Heat-induced changes in proteins associated with chloroplast ribosomes in Chlamydomonas reinhardtii after 3 h at 40 °C

Chloroplast ribosomes were purified through an HA tag on the ribosomal protein uL5c from Chlamydomonas reinhardtii cells kept at 25 °C or held at 40 °C for 3 hours. Cells were crosslinked with formaldehyde before lysis. Comparing the two pull-downs shows which proteins gain or lose association with chloroplast ribosomes as cells acclimate to heat.

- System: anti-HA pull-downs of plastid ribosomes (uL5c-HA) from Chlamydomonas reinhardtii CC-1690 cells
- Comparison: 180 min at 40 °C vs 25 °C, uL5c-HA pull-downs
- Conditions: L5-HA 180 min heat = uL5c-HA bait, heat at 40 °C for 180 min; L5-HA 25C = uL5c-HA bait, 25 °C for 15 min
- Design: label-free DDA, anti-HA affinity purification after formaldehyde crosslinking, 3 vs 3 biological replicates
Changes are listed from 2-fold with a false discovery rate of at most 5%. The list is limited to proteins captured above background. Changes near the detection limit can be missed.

Of 1460 proteins tested, 126 were higher and 56 lower in “L5-HA 180 min heat” than in “L5-HA 25C”.

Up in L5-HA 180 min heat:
- Cre12.g509650.t1.2: 32x, 3/3 agree
- PSAG – Photosystem I reaction center subunit V, chloroplastic: 29x, 3/3 agree
- Cre07.g341600.t1.2: 24x, 3/3 agree
- CHLRE_10g417500v5 – peptidylprolyl isomerase: 21x, 3/3 agree
- CHLRE_02g118600v5 – Uncharacterized protein: 18x, 3/3 agree
- CHLRE_12g534450v5 – Uncharacterized protein: 18x, 3/3 agree
- CHLRE_01g042800v5 – Divinyl chlorophyllide a 8-vinyl-reductase, chloroplastic: 16x, 3/3 agree
- Cre02.g082550.t1.2: 15x, 3/3 agree
- CHLRE_12g492350v5 – Uncharacterized protein: 10x, 3/3 agree
- CHLRE_16g673729v5 – Uncharacterized protein: 10x, 3/3 agree
- CHLRE_06g284650v5 – Tyrosine specific protein phosphatases domain-containing protein: 9.8x, 3/3 agree
- CHLRE_16g677450v5 – glucose-6-phosphate 1-epimerase: 9.6x, 3/3 agree
- Cre01.g029300.t1.2: 9.4x, 3/3 agree
- CHLRE_15g638400v5 – UspA domain-containing protein: 9.2x, 3/3 agree
- CHLRE_14g617450v5 – Uncharacterized protein: 8.7x, 3/3 agree
- CHLRE_06g306300v5 – Mg-protoporphyrin IX chelatase: 8.6x, 3/3 agree
- CHLRE_12g510050v5 – magnesium-protoporphyrin IX monomethyl ester (oxidative) cyclase: 7.7x, 3/3 agree
- CHLRE_07g333150v5 – Uncharacterized protein: 7.5x, 3/3 agree
- CHLRE_09g401515v5 – FAD-binding FR-type domain-containing protein: 7.4x, 3/3 agree
- CHLRE_06g280650v5 – Uncharacterized protein: 7x, 3/3 agree
- CHLRE_10g436550v5 – Uncharacterized protein: 6.9x, 3/3 agree
- CHLRE_10g426500v5 – Uncharacterized protein: 6.6x, 3/3 agree
- CHLRE_05g246800v5 – GUN4-like domain-containing protein: 6.5x, 3/3 agree
- CHLRE_12g510400v5 – Uncharacterized protein: 6.3x, 3/3 agree
- CHLRE_04g215150v5 – Starch synthase, chloroplastic/amyloplastic: 6.2x, 3/3 agree
- CHLRE_02g142146v5 – NmrA-like domain-containing protein: 6.1x, 3/3 agree
- CHLRE_06g278211v5 – Uncharacterized protein: 6x, 3/3 agree
- CHLRE_14g616600v5 – G domain-containing protein: 6x, 3/3 agree
- CHLRE_13g573250v5 – Uncharacterized protein: 5.9x, 3/3 agree
- Cre12.g483700.t2.1: 5.9x, 3/3 agree
- CHLRE_03g144707v5 – phosphoglucomutase (alpha-D-glucose-1,6-bisphosphate-dependent): 5.8x, 3/3 agree
- CHLRE_13g562850v5 – Uncharacterized protein: 5.8x, 3/3 agree
- CHLRE_02g143000v5 – Glycerol-3-phosphate acyltransferase, chloroplastic: 5.4x, 3/3 agree
- CHLRE_16g665250v5 – Thylakoid membrane protein: 5.3x, 3/3 agree
- CHLRE_12g505850v5 – 20 kDa chaperonin, chloroplastic: 5.3x, 3/3 agree
- ppa1 – Soluble inorganic pyrophosphatase 1, chloroplastic: 5.3x, 3/3 agree
- CHLRE_02g095077v5 – CBS domain-containing protein: 5.2x, 3/3 agree
- FAP – Fatty acid photodecarboxylase, chloroplastic: 5.1x, 3/3 agree
- CHLRE_03g155001v5 – isoamylase: 5.1x, 3/3 agree
- Cre10.g439400.t1.1: 4.9x, 3/3 agree
- Cre08.g364650.t1.1: 4.8x, 3/3 agree
- CHLRE_12g530650v5 – Glutamine synthetase: 4.8x, 3/3 agree
- CHLRE_13g603225v5 – AAA+ ATPase domain-containing protein: 4.7x, 3/3 agree
- PETF – Ferredoxin, chloroplastic: 4.6x, 3/3 agree
- CHLRE_05g243050v5 – Thioredoxin domain-containing protein: 4.6x, 3/3 agree
- CHLRE_01g004450v5 – Uncharacterized protein: 4.5x, 3/3 agree
- CHLRE_01g037850v5 – Lipoyl-binding domain-containing protein: 4.5x, 3/3 agree
- CHLRE_17g741450v5 – Uncharacterized protein: 4.5x, 3/3 agree
- CHLRE_02g111450v5 – Uncharacterized protein: 4.4x, 3/3 agree
- CHLRE_11g476750v5 – Ferredoxin--NADP reductase, chloroplastic: 4.3x, 3/3 agree
- CHLRE_05g245158v5 – ArsA/GET3 Anion-transporting ATPase-like domain-containing protein: 4.3x, 3/3 agree
- CHLRE_17g721500v5 – Starch synthase, chloroplastic/amyloplastic: 4.3x, 3/3 agree
- CHLRE_02g078300v5 – Glutathione peroxidase: 4.2x, 3/3 agree
- CHLRE_07g314150v5 – Zeta-carotene desaturase: 4.2x, 3/3 agree
- CHLRE_12g510800v5 – Mg-protoporphyrin IX chelatase: 4.2x, 3/3 agree
- CHLRE_14g627850v5 – 4-hydroxy-tetrahydrodipicolinate reductase: 4.1x, 3/3 agree
- CHLRE_10g433000v5 – glycine--tRNA ligase: 4.1x, 3/3 agree
- CHLRE_08g358562v5 – 20 kDa chaperonin, chloroplastic: 4.1x, 3/3 agree
- CHLRE_10g422300v5 – thioredoxin-dependent peroxiredoxin: 4x, 3/3 agree
- CHLRE_14g620350v5 – 3,4-dihydroxy-2-butanone-4-phosphate synthase: 4x, 3/3 agree
- CHLRE_10g460050v5 – Chloroplast Flu-like protein long form: 3.9x, 3/3 agree
- CHLRE_17g715500v5 – Thioredoxin domain-containing protein: 3.9x, 3/3 agree
- CHLRE_02g079600v5 – phenylalanine--tRNA ligase: 3.9x, 3/3 agree
- Cre12.g507650.t2.1: 3.9x, 3/3 agree
- CHLRE_12g546050v5 – 1-deoxy-D-xylulose-5-phosphate reductoisomerase: 3.9x, 3/3 agree
- Cre09.g410700.t1.2: 3.8x, 3/3 agree
- CHLRE_03g185550v5 – Sedoheptulose-1,7-bisphosphatase, chloroplastic: 3.7x, 3/3 agree
- PORA – Protochlorophyllide reductase, chloroplastic: 3.7x, 3/3 agree
- CHLRE_02g093650v5 – Uncharacterized protein: 3.7x, 3/3 agree
- CHLRE_01g025250v5 – riboflavin kinase: 3.7x, 3/3 agree
- CHLRE_03g207713v5 – isoamylase: 3.7x, 3/3 agree
- CHLRE_12g498500v5 – PDZ domain-containing protein: 3.7x, 3/3 agree
- Cre02.g087700.t1.2: 3.5x, 3/3 agree
- CHLRE_09g410650v5 – ATP phosphoribosyltransferase: 3.5x, 3/3 agree
- CHLRE_14g617400v5 – SHSP domain-containing protein: 3.4x, 3/3 agree
- CHLRE_08g381450v5 – Uncharacterized protein: 3.4x, 3/3 agree
- CHLRE_07g339150v5 – Uncharacterized protein: 3.3x, 3/3 agree
- CHLRE_01g045902v5 – MIP18 family-like domain-containing protein: 3.3x, 3/3 agree
- CHLRE_03g187450v5 – ribose-5-phosphate isomerase: 3.3x, 3/3 agree
- CHLRE_01g049000v5 – 4a-hydroxytetrahydrobiopterin dehydratase: 3.2x, 3/3 agree
- CHLRE_02g099850v5 – Pyruvate dehydrogenase E1 component subunit alpha: 3.2x, 3/3 agree
- CHLRE_01g014350v5 – Glutaredoxin-dependent peroxiredoxin: 3.1x, 3/3 agree
- CHLRE_13g570400v5 – ARMET C-terminal domain-containing protein: 3.1x, 3/3 agree
- CHLRE_06g300700v5 – NAD(P)-binding domain-containing protein: 3x, 3/3 agree
- CHLRE_08g368900v5 – Alanine--tRNA ligase: 3x, 3/3 agree
- CHLRE_12g498550v5 – Magnesium-protoporphyrin IX methyltransferase C-terminal domain-containing protein: 3x, 3/3 agree
- CHLRE_07g344950v5 – Chlorophyll a-b binding protein, chloroplastic: 3x, 3/3 agree
- CHLRE_02g098250v5 – DUF2470 domain-containing protein: 2.9x, 3/3 agree
- CHLRE_10g435850v5 – Ketopantoate reductase N-terminal domain-containing protein: 2.9x, 3/3 agree
- CHLRE_13g588100v5 – Peptidyl-prolyl cis-trans isomerase: 2.9x, 3/3 agree
- CHLRE_10g423500v5 – heme oxygenase (biliverdin-producing): 2.9x, 3/3 agree
- CHLRE_09g411200v5 – Uncharacterized protein: 2.8x, 3/3 agree
- CRD1 – Magnesium-protoporphyrin IX monomethyl ester [oxidative] cyclase 1, chloroplastic: 2.8x, 3/3 agree
- CHLRE_12g503550v5 – 2-C-methyl-D-erythritol 2,4-cyclodiphosphate synthase: 2.8x, 3/3 agree
- CHLRE_13g583550v5 – Chloroplast vesicle-inducing protein in plastids 1: 2.8x, 3/3 agree
- CHLRE_08g375550v5 – Methyltransferase type 11 domain-containing protein: 2.7x, 3/3 agree
- CHLRE_12g531900v5 – Flavodoxin-like domain-containing protein: 2.7x, 3/3 agree
- CHLRE_03g184550v5 – DUF1995 domain-containing protein: 2.7x, 3/3 agree
- CHLRE_19g750547v5 – NADH:ubiquinone reductase (non-electrogenic): 2.7x, 3/3 agree
- CHLRE_12g494850v5 – adenylate kinase: 2.7x, 3/3 agree
- CHLRE_04g231222v5 – SRCR domain-containing protein: 2.7x, 3/3 agree
- CHLRE_08g385500v5 – Alpha-amylase: 2.7x, 3/3 agree
- CHLRE_18g748397v5 – Uncharacterized protein: 2.7x, 3/3 agree
- GSA – Glutamate-1-semialdehyde 2,1-aminomutase, chloroplastic: 2.6x, 3/3 agree
- CHLRE_01g012150v5 – peptidylprolyl isomerase: 2.6x, 3/3 agree
- CHLRE_08g367350v5 – SET domain-containing protein: 2.6x, 3/3 agree
- CHLRE_07g344550v5 – Phosphoglycerate dehydrogenase: 2.5x, 3/3 agree
- CHLRE_07g325500v5 – magnesium chelatase: 2.5x, 3/3 agree
- CHLRE_01g054850v5 – Uncharacterized protein: 2.5x, 3/3 agree
- CHLRE_13g602650v5 – Rhodanese domain-containing protein: 2.4x, 3/3 agree
- CHLRE_14g630847v5 – Uncharacterized protein: 2.4x, 3/3 agree
- CHLRE_01g020918v5 – Peptidase M16C associated domain-containing protein: 2.4x, 3/3 agree
- CHLRE_08g364800v5 – phosphoribosylformylglycinamidine synthase: 2.4x, 3/3 agree
- CHLRE_12g552200v5 – Alpha-1,4 glucan phosphorylase: 2.3x, 3/3 agree
- CHLRE_09g394473v5 – CBM20 domain-containing protein: 2.3x, 3/3 agree
- CHLRE_02g090850v5 – Clp R domain-containing protein: 2.3x, 3/3 agree
- CHLRE_06g261800v5 – Uncharacterized protein: 2.3x, 3/3 agree
- CHLRE_17g734548v5 – pyruvate, phosphate dikinase: 2.3x, 3/3 agree
- CHLRE_03g200250v5 – Uncharacterized protein: 2.3x, 3/3 agree
- CHLRE_12g518900v5 – NADP-dependent oxidoreductase domain-containing protein: 2.3x, 3/3 agree
- RBCS1 – Ribulose bisphosphate carboxylase small subunit, chloroplastic 1: 2.3x, 3/3 agree
- CHLRE_01g014000v5 – Uncharacterized protein: 2.2x, 3/3 agree
- CHLRE_01g061077v5 – Uncharacterized protein: 2.2x, 3/3 agree
- CHLRE_11g467770v5 – Phosphoglycerate kinase: 2.2x, 3/3 agree
- CHLRE_02g097900v5 – Aspartate aminotransferase: 2.2x, 3/3 agree
- CHLRE_10g434750v5 – Acetohydroxy-acid reductoisomerase: 2.1x, 3/3 agree

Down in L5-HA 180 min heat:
- Cre-1.g2716986.t1.p1: 35x, 2/2 agree
- CHLRE_16g664000v5 – SET domain-containing protein: 21x, 3/3 agree
- Cre-1.g2716966.t1.p1: 14x, 3/3 agree
- CHLRE_17g744997v5 – Uncharacterized protein: 13x, 3/3 agree
- CHLRE_16g671950v5 – GIY-YIG domain-containing protein: 10x, 3/3 agree
- CHLRE_02g078750v5 – Uncharacterized protein: 9.3x, 3/3 agree
- CHLRE_01g033832v5 – DEAD box RNA helicase: 8.2x, 3/3 agree
- CHLRE_11g467596v5 – Uncharacterized protein: 8.1x, 2/2 agree
- CHLRE_01g024251v5 – ATP-dependent helicase HrpB: 6.6x, 3/3 agree
- CHLRE_01g052601v5 – Peptidase U32 collagenase domain-containing protein: 6.4x, 2/2 agree
- CHLRE_01g017300v5 – Uncharacterized protein: 6.2x, 3/3 agree
- CHLRE_15g639650v5 – RAP domain-containing protein: 5.3x, 3/3 agree
- CHLRE_06g278148v5 – 2-hydroxy-3-oxopropionate reductase: 5.2x, 3/3 agree
- CHLRE_17g747347v5 – G domain-containing protein: 5.1x, 3/3 agree
- CHLRE_16g662000v5 – ATP-dependent RNA helicase: 5.1x, 3/3 agree
- CHLRE_05g234651v5 – Glucose-6-phosphate 1-epimerase: 4.7x, 3/3 agree
- CHLRE_13g581900v5 – SET domain-containing protein: 4.7x, 3/3 agree
- CHLRE_09g407900v5 – S-adenosylmethionine-dependent methyltransferase domain-containing protein: 4.6x, 3/3 agree
- CHLRE_07g332300v5 – Uncharacterized protein: 4.6x, 3/3 agree
- CHLRE_01g043000v5 – Radical SAM core domain-containing protein: 4.6x, 3/3 agree
- Cre06.g296700.t1.2: 4.4x, 3/3 agree
- CHLRE_05g235550v5 – Uncharacterized protein: 4.4x, 3/3 agree
- CHLRE_01g005950v5 – FAD-binding FR-type domain-containing protein: 4.2x, 3/3 agree
- CHLRE_10g436650v5 – Uncharacterized protein: 4x, 3/3 agree
- Cre-1.g2716998.t1.p1: 3.9x, 3/3 agree
- CHLRE_09g389400v5 – FAD-dependent oxidoreductase 2 FAD binding domain-containing protein: 3.8x, 2/2 agree
- Cre-1.g2717058.t1.p1: 3.8x, 3/3 agree
- Cre03.g144807.t1.1: 3.8x, 3/3 agree
- CHLRE_13g566150v5 – rRNA methyltransferase 1, mitochondrial: 3.5x, 3/3 agree
- CHLRE_16g649400v5 – PUA domain-containing protein: 3.4x, 3/3 agree
- CHLRE_12g501100v5 – TRAM domain-containing protein: 3.4x, 3/3 agree
- CHLRE_16g659950v5 – Uncharacterized protein: 3.3x, 3/3 agree
- CHLRE_15g638450v5 – RAP domain-containing protein: 3.3x, 3/3 agree
- CHLRE_03g149150v5 – Uncharacterized protein: 3.3x, 3/3 agree
- CHLRE_12g556050v5 – Large ribosomal subunit protein bL9c: 3.2x, 3/3 agree
- CHLRE_13g581650v5 – Uncharacterized protein: 3.2x, 3/3 agree
- CHLRE_09g395880v5 – Uncharacterized protein: 3.1x, 3/3 agree
- CHLRE_10g421200v5 – Uncharacterized protein: 3x, 3/3 agree
- CHLRE_03g146087v5 – Fe2OG dioxygenase domain-containing protein: 3x, 2/2 agree
- CHLRE_06g271850v5 – ABC transporter domain-containing protein: 2.9x, 3/3 agree
- CHLRE_01g053288v5 – RNA 3'-terminal-phosphate cyclase (ATP): 2.8x, 3/3 agree
- Cre-1.g2717059.t1.p1: 2.8x, 3/3 agree
- CHLRE_07g335400v5 – ABC transporter domain-containing protein: 2.7x, 3/3 agree
- CHLRE_07g349300v5 – Uncharacterized protein: 2.7x, 3/3 agree
- CHLRE_08g379950v5 – Fe2OG dioxygenase domain-containing protein: 2.7x, 3/3 agree
- CHLRE_17g727700v5 – RNA helicase: 2.7x, 3/3 agree
- CHLRE_06g265100v5 – ABC transporter domain-containing protein: 2.7x, 3/3 agree
- CHLRE_16g658526v5 – Uncharacterized protein: 2.7x, 3/3 agree
- CHLRE_10g432400v5 – Uncharacterized protein: 2.6x, 3/3 agree
- CHLRE_02g103400v5 – Uncharacterized protein: 2.6x, 3/3 agree
- Cre-1.g2716997.t1.p1: 2.5x, 3/3 agree
- Cre-1.g2717006.t1.p1: 2.5x, 3/3 agree
- CHLRE_12g554103v5 – Uncharacterized protein: 2.5x, 3/3 agree
- CHLRE_01g052100v5 – Large ribosomal subunit protein uL18c: 2.4x, 3/3 agree
- CHLRE_50g761447v5 – SAM-dependent MTase RsmB/NOP-type domain-containing protein: 2.2x, 3/3 agree
- THI1 – Thiamine thiazole synthase, chloroplastic: 2.1x, 3/3 agree

Many proteins with increased ribosome association work in chlorophyll biosynthesis: Mg-protoporphyrin IX chelatase, Mg-protoporphyrin IX monomethyl ester cyclase, divinyl chlorophyllide a 8-vinyl-reductase and a GUN4-like protein. The photosystem I subunit PSAG and the uncharacterized protein CGL86 (Cre12.g534450) also rise. RNA helicases and SET-domain proteins are among those that lose association. These differences are measured in purified-ribosome pull-downs and may partly reflect changes in the proteins' cellular levels.